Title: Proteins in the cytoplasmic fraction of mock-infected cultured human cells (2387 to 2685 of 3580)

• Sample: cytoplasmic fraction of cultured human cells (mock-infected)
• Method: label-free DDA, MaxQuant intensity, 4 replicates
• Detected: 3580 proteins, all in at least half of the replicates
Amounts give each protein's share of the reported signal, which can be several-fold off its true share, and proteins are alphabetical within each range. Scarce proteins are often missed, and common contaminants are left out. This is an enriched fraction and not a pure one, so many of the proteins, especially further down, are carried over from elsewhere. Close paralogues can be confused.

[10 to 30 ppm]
• ATP-binding cassette sub-family B member 10, mitochondrial (ABCB10) [Q9NRK6]
• ATP-binding cassette sub-family F member 3 (ABCF3) [Q9NUQ8]
• Putative protein-lysine deacylase ABHD14B (ABHD14B) [Q96IU4]
• Acylphosphatase-1 (ACYP1) [P07311]
• Gamma-adducin (ADD3) [Q9UEY8]
• Type-1 angiotensin II receptor-associated protein (AGTRAP) [Q6RW13]
• Allograft inflammatory factor 1-like (AIF1L) [Q9BQI0]
• A-kinase anchor protein 1, mitochondrial (AKAP1) [Q92667]
• Proline-rich AKT1 substrate 1 (AKT1S1) [Q96B36]
• E3 ubiquitin-protein ligase AMFR (AMFR) [Q9UKV5]
• Rabankyrin-5 (ANKFY1) [Q9P2R3]
• AP-1 complex subunit sigma-1A (AP1S1) [P61966]
• AP-3 complex subunit sigma-1 (AP3S1) [Q92572]
• Armadillo repeat-containing protein 1 (ARMC1) [Q9NVT9]
• Beta-arrestin-2 (ARRB2) [P32121]
• Ankyrin repeat and SOCS box protein 6 (ASB6) [Q9NWX5]
• Histone chaperone ASF1A (ASF1A) [Q9Y294]
• Tether containing UBX domain for GLUT4 (ASPSCR1) [Q9BZE9]
• Cysteine protease ATG4B (ATG4B) [Q9Y4P1]
• V-type proton ATPase subunit F (ATP6V1F) [Q16864]
• BAR/IMD domain-containing adapter protein 2-like 1 (BAIAP2L1) [Q9UHR4]
• B-cell CLL/lymphoma 7 protein family member A (BCL7A) [Q4VC05]
• RecQ-like DNA helicase BLM (BLM) [P54132]
• Bromodomain-containing protein 2 (BRD2) [P25440]
• Protein BRICK1 (BRK1) [Q8WUW1]
• TATA-binding protein-associated factor 172 (BTAF1) [O14981]
• UPF0690 protein C1orf52 (C1orf52) [Q8N6N3]
• UPF0489 protein C5orf22 (C5orf22) [Q49AR2]
• Guided entry of tail-anchored proteins factor CAMLG (CAMLG) [P49069]
• Chromobox protein homolog 5 (CBX5) [P45973]
• Girdin (CCDC88A) [Q3V6T2]
• Cyclin-T1 (CCNT1) [O60563]
• Leukocyte surface antigen CD47 (CD47) [Q08722]
• Translation initiation factor eIF2 assembly protein (CDC123) [O75794]
• Cell division control protein 42 homolog (CDC42) [P60953]
• Cyclin-dependent kinase 9 (CDK9) [P50750]
• Cilia- and flagella-associated protein 20 (CFAP20) [Q9Y6A4]
• Chromodomain-helicase-DNA-binding protein 1 (CHD1) [O14646]
• Charged multivesicular body protein 2a (CHMP2A) [O43633]
• Charged multivesicular body protein 4a (CHMP4A) [Q9BY43]
• Chromatin target of PRMT1 protein (CHTOP) [Q9Y3Y2]
• Probable cytosolic iron-sulfur protein assembly protein CIAO1 (CIAO1) [O76071]
• CDGSH iron-sulfur domain-containing protein 1 (CISD1) [Q9NZ45]
• Cytoskeleton-associated protein 2 (CKAP2) [Q8WWK9]
• CLIP-associating protein 2 (CLASP2) [O75122]
• CCR4-NOT transcription complex subunit 7 (CNOT7) [Q9UIV1]
• COMM domain-containing protein 8 (COMMD8) [Q9NX08]
• Cleavage and polyadenylation specificity factor subunit 7 (CPSF7) [Q8N684]
• Cytokine receptor-like factor 3 (CRLF3) [Q8IUI8]
• Casein kinase I isoform alpha (CSNK1A1) [P48729]
• Casein kinase I isoform delta (CSNK1D) [P48730]
• C-terminal-binding protein 1 (CTBP1) [Q13363]
• Lysosomal protective protein (CTSA) [P10619]
• Deoxycytidine kinase (DCK) [P27707]
• mRNA-decapping enzyme 1A (DCP1A) [Q9NPI6]
• m7GpppX diphosphatase (DCPS) [Q96C86]
• Probable ATP-dependent RNA helicase DDX47 (DDX47) [Q9H0S4]
• Endoribonuclease Dicer (DICER1) [Q9UPY3]
• DnaJ homolog subfamily A member 3, mitochondrial (DNAJA3) [Q96EY1]
• DnaJ homolog subfamily B member 6 (DNAJB6) [O75190]
• DnaJ homolog subfamily C member 1 (DNAJC1) [Q96KC8]
• DnaJ homolog subfamily C member 10 (DNAJC10) [Q8IXB1]
• Mitochondrial import inner membrane translocase subunit TIM14 (DNAJC19) [Q96DA6]
• DnaJ homolog subfamily C member 21 (DNAJC21) [Q5F1R6]
• Deoxyribonuclease-2-alpha (DNASE2) [O00115]
• Aspartyl aminopeptidase (DNPEP) [Q9ULA0]
• Protein Dr1 (DR1) [Q01658]
• tRNA-dihydrouridine(16/17) synthase [NAD(P)(+)]-like (DUS1L) [Q6P1R4]
• Cytoplasmic dynein 2 heavy chain 1 (DYNC2H1) [Q8NCM8]
• Nondiscriminating glutamyl-tRNA synthetase EARS2, mitochondrial (EARS2) [Q5JPH6]
• Ethylmalonyl-CoA decarboxylase (ECHDC1) [Q9NTX5]
• Enhancer of mRNA-decapping protein 3 (EDC3) [Q96F86]
• Eukaryotic translation initiation factor 4E-binding protein 1 (EIF4EBP1) [Q13541]
• Epsin-1 (EPN1) [Q9Y6I3]
• DNA excision repair protein ERCC-6-like (ERCC6L) [Q2NKX8]
• Endoplasmic reticulum-Golgi intermediate compartment protein 1 (ERGIC1) [Q969X5]
• Exosome complex component RRP4 (EXOSC2) [Q13868]
• Exosome complex component RRP40 (EXOSC3) [Q9NQT5]
• Exosome complex component RRP45 (EXOSC9) [Q06265]
• Fumarylacetoacetase (FAH) [P16930]
• Oxaloacetate tautomerase FAHD1, mitochondrial (FAHD1) [Q6P587]
• Constitutive coactivator of PPAR-gamma-like protein 1 (FAM120A) [Q9NZB2]
• Fatty acyl-CoA reductase 1 (FAR1) [Q8WVX9]
• RNA 2'-O-methyltransferase FBLL1 (FBLL1) [A6NHQ2]
• F-box only protein 22 (FBXO22) [Q8NEZ5]
• FH1/FH2 domain-containing protein 1 (FHOD1) [Q9Y613]
• Peptidyl-prolyl cis-trans isomerase FKBP2 (FKBP2) [P26885]
• Fragile X messenger ribonucleoprotein 1 (FMR1) [Q06787]
• Protein farnesyltransferase/geranylgeranyltransferase type-1 subunit alpha (FNTA) [P49354]
• Forkhead box protein K1 (FOXK1) [P85037]
• pre-rRNA 2'-O-ribose RNA methyltransferase FTSJ3 (FTSJ3) [Q8IY81]
• Lysosomal acid glucosylceramidase (GBA1) [P04062]
• Gem-associated protein 6 (GEMIN6) [Q8WXD5]
• Vitamin K-dependent gamma-carboxylase (GGCX) [P38435]
• DNA replication complex GINS protein PSF1 (GINS1) [Q14691]
• DNA replication complex GINS protein PSF2 (GINS2) [Q9Y248]
• DNA replication complex GINS protein PSF3 (GINS3) [Q9BRX5]
• Glycine dehydrogenase (decarboxylating), mitochondrial (GLDC) [P23378]
• Guanine nucleotide-binding protein subunit alpha-13 (GNA13) [Q14344]
• Guanine nucleotide-binding protein G(i) subunit alpha-3 (GNAI3) [P08754]
• GPI-anchor transamidase component GPAA1 (GPAA1) [O43292]
• GPN-loop GTPase 1 (GPN1) [Q9HCN4]
• GRIP1-associated protein 1 (GRIPAP1) [Q4V328]
• Glycogen synthase kinase-3 beta (GSK3B) [P49841]
• General transcription factor 3C polypeptide 1 (GTF3C1) [Q12789]
• Histone H2A.V (H2AZ2/H2AZ1) [Q71UI9]
• HAUS augmin-like complex subunit 5 (HAUS5) [O94927]
• HCLS1-associated protein X-1 (HAX1) [O00165]
• HEAT repeat-containing protein 1 (HEATR1) [Q9H583]
• Heme-binding protein 1 (HEBP1) [Q9NRV9]
• Hypoxia-inducible factor 1-alpha inhibitor (HIF1AN) [Q9NWT6]
• Non-histone chromosomal protein HMG-14 (HMGN1) [P05114]
• Heterogeneous nuclear ribonucleoprotein H2 (HNRNPH2) [P55795]
• Protein Hook homolog 1 (HOOK1) [Q9UJC3]
• Protein Hook homolog 3 (HOOK3) [Q86VS8]
• Protein-S-isoprenylcysteine O-methyltransferase (ICMT) [O60725]
• Integrator complex subunit 7 (INTS7) [Q9NVH2]
• Interleukin-1 receptor-associated kinase 1 (IRAK1) [P51617]
• Bifunctional arginine demethylase and lysyl-hydroxylase JMJD6 (JMJD6) [Q6NYC1]
• Junction plakoglobin (JUP) [P14923]
• Katanin p60 ATPase-containing subunit A1 (KATNA1) [O75449]
• DNA/RNA-binding protein KIN17 (KIN) [O60870]
• Endoribonuclease LACTB2 (LACTB2) [Q53H82]
• Lysocardiolipin acyltransferase 1 (LCLAT1) [Q6UWP7]
• Protein LSM14 homolog B (LSM14B) [Q9BX40]
• Lysosomal alpha-mannosidase (MAN2B1) [O00754]
• Microtubule-associated protein 1S (MAP1S) [Q66K74]
• Mitogen-activated protein kinase kinase kinase 14 (MAP3K14) [Q99558]
• Methionine aminopeptidase 1 (METAP1) [P53582]
• N(6)-adenosine-methyltransferase catalytic subunit METTL3 (METTL3) [Q86U44]
• Microfibrillar-associated protein 1 (MFAP1) [P55081]
• MICOS complex subunit MIC13 (MICOS13) [Q5XKP0]
• Ubiquitin carboxyl-terminal hydrolase MINDY-3 (MINDY3) [Q9H8M7]
• Mitochondrial intermediate peptidase (MIPEP) [Q99797]
• Corrinoid adenosyltransferase MMAB (MMAB) [Q96EY8]
• MMS19 nucleotide excision repair protein homolog (MMS19) [Q96T76]
• Molybdopterin synthase catalytic subunit (MOCS2) [O96007]
• ATPase MORC2 (MORC2) [Q9Y6X9]
• Mannose-P-dolichol utilization defect 1 protein (MPDU1) [O75352]
• 55 kDa erythrocyte membrane protein (MPP1) [Q00013]
• Myelin protein zero-like protein 1 (MPZL1) [O95297]
• Large ribosomal subunit protein uL18m (MRPL18) [Q9H0U6]
• Large ribosomal subunit protein bL21m (MRPL21) [Q7Z2W9]
• Large ribosomal subunit protein bL28m (MRPL28) [Q13084]
• Large ribosomal subunit protein mL41 (MRPL41) [Q8IXM3]
• Small ribosomal subunit protein uS15m (MRPS15) [P82914]
• Small ribosomal subunit protein bS21m (MRPS21) [P82921]
• Ribosome-recycling factor, mitochondrial (MRRF) [Q96E11]
• RNA-binding protein Musashi homolog 1 (MSI1) [O43347]
• Methylsterol monooxygenase 1 (MSMO1) [Q15800]
• Methionine synthase (MTR) [Q99707]
• Mitotic-spindle organizing protein 2B (MZT2B/MZT2A) [Q6NZ67]
• N-alpha-acetyltransferase 20 (NAA20) [P61599]
• Condensin-2 complex subunit G2 (NCAPG2) [Q86XI2]
• NADH dehydrogenase [ubiquinone] 1 alpha subcomplex subunit 2 (NDUFA2) [O43678]
• NADH dehydrogenase [ubiquinone] 1 beta subcomplex subunit 5, mitochondrial (NDUFB5) [O43674]
• NADH dehydrogenase [ubiquinone] 1 subunit C2 (NDUFC2/NDUFC2-KCTD14) [O95298]
• NADH dehydrogenase [ubiquinone] iron-sulfur protein 6, mitochondrial (NDUFS6) [O75380]
• NADH dehydrogenase [ubiquinone] iron-sulfur protein 7, mitochondrial (NDUFS7) [O75251]
• Adaptin ear-binding coat-associated protein 2 (NECAP2) [Q9NVZ3]
• Protein NEDD1 (NEDD1) [Q8NHV4]
• NFU1 iron-sulfur cluster scaffold homolog, mitochondrial (NFU1) [Q9UMS0]
• 60S ribosomal export protein NMD3 (NMD3) [Q96D46]
• Nucleoside diphosphate kinase 3 (NME3) [Q13232]
• Nitric oxide synthase-interacting protein (NOSIP) [Q9Y314]
• Cytosolic purine 5'-nucleotidase (NT5C2) [P49902]
• Cytosolic Fe-S cluster assembly factor NUBP1 (NUBP1) [P53384]
• Cytosolic Fe-S cluster assembly factor NUBP2 (NUBP2) [Q9Y5Y2]
• Nucleoporin p58/p45 (NUP58) [Q9BVL2]
• Nuclear pore complex protein Nup88 (NUP88) [Q99567]
• Inositol polyphosphate 5-phosphatase OCRL (OCRL) [Q01968]
• Prolyl 3-hydroxylase OGFOD1 (OGFOD1) [Q8N543]
• Origin recognition complex subunit 4 (ORC4) [O43929]
• Osteoclast-stimulating factor 1 (OSTF1) [Q92882]
• Mitochondrial inner membrane protein OXA1L (OXA1L) [Q15070]
• RNA polymerase II-associated factor 1 homolog (PAF1) [Q8N7H5]
• Polyadenylate-binding protein-interacting protein 2 (PAIP2) [Q9BPZ3]
• Partitioning defective 3 homolog (PARD3) [Q8TEW0]
• Pyruvate carboxylase, mitochondrial (PC) [P11498]
• Pyruvate dehydrogenase protein X component, mitochondrial (PDHX) [O00330]
• p53 and DNA damage-regulated protein 1 (PDRG1) [Q9NUG6]
• Sister chromatid cohesion protein PDS5 homolog B (PDS5B) [Q9NTI5]
• Chronophin (PDXP) [Q96GD0]
• Protein pelota homolog (PELO) [Q9BRX2]
• Proline-, glutamic acid- and leucine-rich protein 1 (PELP1) [Q8IZL8]
• GPI-anchor transamidase (PIGK) [Q92643]
• Phosphatidylinositol 5-phosphate 4-kinase type-2 gamma (PIP4K2C) [Q8TBX8]
• Putative phospholipase B-like 2 (PLBD2) [Q8NHP8]
• Multifunctional procollagen lysine hydroxylase and glycosyltransferase LH3 (PLOD3) [O60568]
• Pleiotropic regulator 1 (PLRG1) [O43660]
• Phosphomevalonate kinase (PMVK) [Q15126]
• Paraneoplastic antigen Ma2 (PNMA2) [Q9UL42]
• DNA polymerase delta subunit 2 (POLD2) [P49005]
• DNA polymerase epsilon subunit 3 (POLE3) [Q9NRF9]
• Liprin-alpha-1 (PPFIA1) [Q13136]
• Peptidyl-prolyl cis-trans isomerase E (PPIE) [Q9UNP9]
• E3 ubiquitin-protein ligase PPP1R11 (PPP1R11) [O60927]
• Serine/threonine-protein phosphatase 6 catalytic subunit (PPP6C) [O00743]
• Guanine nucleotide-exchange factor SEC12 (PREB) [Q9HCU5]
• Protein kinase C iota type (PRKCI) [P41743]
• Interferon-inducible double-stranded RNA-dependent protein kinase activator A (PRKRA) [O75569]
• Pre-mRNA-processing factor 40 homolog A (PRPF40A) [O75400]
• Prostaglandin E synthase 2 (PTGES2) [Q9H7Z7]
• Receptor-type tyrosine-protein phosphatase F (PTPRF) [P10586]
• Pyrroline-5-carboxylate reductase 1, mitochondrial (PYCR1) [P32322]
• Queuine tRNA-ribosyltransferase accessory subunit 2 (QTRT2) [Q9H974]
• Ras-related protein Rab-23 (RAB23) [Q9ULC3]
• Ras-related protein Rab-8B (RAB8B) [Q92930]
• Rab GTPase-binding effector protein 1 (RABEP1) [Q15276]
• Rab GTPase-activating protein 1 (RABGAP1) [Q9Y3P9]
• Geranylgeranyl transferase type-2 subunit beta (RABGGTB) [P53611]
• Ras-related C3 botulinum toxin substrate 3 (RAC3) [P60763]
• Ankycorbin (RAI14) [Q9P0K7]
• Ral GTPase-activating protein subunit beta (RALGAPB) [Q86X10]
• RNA-binding protein Raly (RALY) [Q9UKM9]
• Rap1 GTPase-GDP dissociation stimulator 1 (RAP1GDS1) [P52306]
• Ras-related protein Rap-2c (RAP2C) [Q9Y3L5]
• E3 ubiquitin-protein ligase RBBP6 (RBBP6) [Q7Z6E9]
• RNA-binding protein 10 (RBM10) [P98175]
• RNA-binding protein 27 (RBM27) [Q9P2N5]
• Receptor expression-enhancing protein 5 (REEP5) [Q00765]
• Replication factor C subunit 1 (RFC1) [P35251]
• Chaperone Ric-8A (RIC8A) [Q9NPQ8]
• RNA ligase 1 (RLIG1) [Q8N999]
• Regulator of microtubule dynamics protein 1 (RMDN1) [Q96DB5]
• E3 ubiquitin-protein ligase RNF213 (RNF213) [Q63HN8]
• RING finger protein 214 (RNF214) [Q8ND24]
• Ribosomal protein S6 kinase alpha-1 (RPS6KA1) [Q15418]
• Ras-related GTP-binding protein A (RRAGA/RRAGB) [Q7L523]
• Ribosomal RNA processing protein 1 homolog B (RRP1B) [Q14684]
• Arginine/serine-rich coiled-coil protein 2 (RSRC2) [Q7L4I2]
• Protein Smaug homolog 2 (SAMD4B) [Q5PRF9]
• Protein strawberry notch homolog 1 (SBNO1) [A3KN83]
• SR-related and CTD-associated factor 8 (SCAF8) [Q9UPN6]
• Lysosome membrane protein 2 (SCARB2) [Q14108]
• Saccharopine dehydrogenase-like oxidoreductase (SCCPDH) [Q8NBX0]
• Selenocysteine lyase (SCLY) [Q96I15]
• Sex comb on midleg-like protein 1 (SCML1) [Q9UN30]
• SCY1-like protein 2 (SCYL2) [Q6P3W7]
• Splicing regulator SDE2 (SDE2) [Q6IQ49]
• Stromal cell-derived factor 2 (SDF2) [Q99470]
• Serine dehydratase-like (SDSL) [Q96GA7]
• Actin-histidine N-methyltransferase (SETD3) [Q86TU7]
• Histone-lysine N-methyltransferase SETD7 (SETD7) [Q8WTS6]
• Sideroflexin-2 (SFXN2) [Q96NB2]
• Sideroflexin-4 (SFXN4) [Q6P4A7]
• Sigma non-opioid intracellular receptor 1 (SIGMAR1) [Q99720]
• Paired amphipathic helix protein Sin3a (SIN3A) [Q96ST3]
• Mitochondrial dicarboxylate carrier (SLC25A10) [Q9UBX3]
• Mitochondrial glutamate carrier 1 (SLC25A22) [Q9H936]
• Equilibrative nucleoside transporter 1 (SLC29A1) [Q99808]
• Kanadaptin (SLC4A1AP) [Q9BWU0]
• SWI/SNF-related matrix-associated actin-dependent regulator of chromatin subfamily A containing DEAD/H box 1 (SMARCAD1) [Q9H4L7]
• SWI/SNF-related matrix-associated actin-dependent regulator of chromatin subfamily D member 2 (SMARCD2) [Q92925]
• Sorting nexin-4 (SNX4) [O95219]
• Protein SON (SON) [P18583]
• Sperm-associated antigen 5 (SPAG5) [Q96R06]
• Msx2-interacting protein (SPEN) [Q96T58]
• Sepiapterin reductase (SPR) [P35270]
• SPRY domain-containing protein 4 (SPRYD4) [Q8WW59]
• Steroid receptor RNA activator 1 (SRA1) [Q9HD15]
• RNA polymerase II subunit A C-terminal domain phosphatase SSU72 (SSU72) [Q9NP77]
• Syntaxin-16 (STX16) [O14662]
• Surfeit locus protein 2 (SURF2) [Q15527]
• Nesprin-2 (SYNE2) [Q8WXH0]
• TATA-binding protein-associated factor 2N (TAF15) [Q92804]
• Phosphatidate cytidylyltransferase, mitochondrial (TAMM41) [Q96BW9]
• Transducin beta-like protein 3 (TBL3) [Q12788]
• Tudor and KH domain-containing protein (TDRKH) [Q9Y2W6]
• Telomere length regulation protein TEL2 homolog (TELO2) [Q9Y4R8]
• Protein THEM6 (THEM6) [Q8WUY1]
• THO complex subunit 2 (THOC2) [Q8NI27]
• Fructose-2,6-bisphosphatase TIGAR (TIGAR) [Q9NQ88]
• Protein timeless homolog (TIMELESS) [Q9UNS1]
• Mitochondrial import inner membrane translocase subunit Tim17-B (TIMM17B) [O60830]
• Tight junction protein 2 (TJP2) [Q9UDY2]
• Transmembrane protein 230 (TMEM230) [Q96A57]
• Transmembrane protease serine 9 (TMPRSS9) [Q7Z410]
• TRAF2 and NCK-interacting protein kinase (TNIK) [Q9UKE5]
• Torsin-1A (TOR1A) [O14656]
• Cellular tumor antigen p53 (TP53) [P04637]
• Apoptosis-stimulating of p53 protein 2 (TP53BP2) [Q13625]
• EKC/KEOPS complex subunit TP53RK (TP53RK) [Q96S44]
• Ubiquitin-protein ligase E3A (UBE3A) [Q05086]
• Ufm1-specific protease 2 (UFSP2) [Q9NUQ7]
• Regulator of nonsense transcripts 3B (UPF3B) [Q9BZI7]
• Ubiquitin-related modifier 1 (URM1) [Q9BTM9]
• Ubiquitin carboxyl-terminal hydrolase 24 (USP24) [Q9UPU5]
• Ubiquitin carboxyl-terminal hydrolase 39 (USP39) [Q53GS9]
• Vacuole membrane protein 1 (VMP1) [Q96GC9]
• WD repeat and HMG-box DNA-binding protein 1 (WDHD1) [O75717]
• tRNA (guanine-N(7)-)-methyltransferase non-catalytic subunit WDR4 (WDR4) [P57081]
• WD repeat domain phosphoinositide-interacting protein 3 (WDR45B) [Q5MNZ6]
• Pre-mRNA-splicing factor SYF1 (XAB2) [Q9HCS7]
• Protein YIPF3 (YIPF3) [Q9GZM5]
• Threonylcarbamoyl-AMP synthase (YRDC) [Q86U90]
• Zinc finger CCCH domain-containing protein 11A (ZC3H11A) [O75152]
• Zinc finger CCCH domain-containing protein 14 (ZC3H14) [Q6PJT7]
• Zinc finger RNA-binding protein (ZFR) [Q96KR1]